== SEC62 (SEC62 homolog (S. cerevisiae)), Equus caballus ==

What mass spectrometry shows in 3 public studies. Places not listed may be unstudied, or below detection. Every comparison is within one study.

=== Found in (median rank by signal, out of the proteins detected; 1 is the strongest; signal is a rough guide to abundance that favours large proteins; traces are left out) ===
- left ventricle	#1900 of 4500 (1 study)
- right ventricle	#2200 of 4600 (1 study)
- articular cartilage	#1800 of 3000 (1 study)
- right atrium	#2300 of 4800 (1 study)
- left atrium	#2300 of 4500 (1 study)
- superficial digital flexor tendon	#2400 of 4600 (1 study)